## Drosophila melanogaster Ctl1, Choline transporter-like 1

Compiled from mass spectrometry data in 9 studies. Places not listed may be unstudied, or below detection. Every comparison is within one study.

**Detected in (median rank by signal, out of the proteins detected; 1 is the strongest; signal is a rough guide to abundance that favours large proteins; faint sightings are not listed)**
head	rank 1500 of 4600 (4 studies, 690 to 1800)
female reproductive tract	rank 1100 of 1700 (1 study)
prepupa	rank 3300 of 6900 (1 study)
testis	rank 3600 of 5700 (1 study)

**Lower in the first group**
P. entomophila infection (6 h) vs uninfected, in dissected guts of adult male Drosophila melanogaster: 1.7-fold (n=5)
P. entomophila infection (16 h) vs uninfected, in dissected guts of adult male Drosophila melanogaster: 1.9-fold (n=5)
P. entomophila infection (16 h) vs uninfected, in dissected guts of adult female Drosophila melanogaster: 2.2-fold (n=5)
heterozygous atg2 mutation vs mtDNA mutator alone, in whole third instar Drosophila melanogaster larvae: 1.7-fold (n=4)
heterozygous tim14 mutation vs mtDNA mutator alone, in whole third instar Drosophila melanogaster larvae: 1.9-fold (n=4)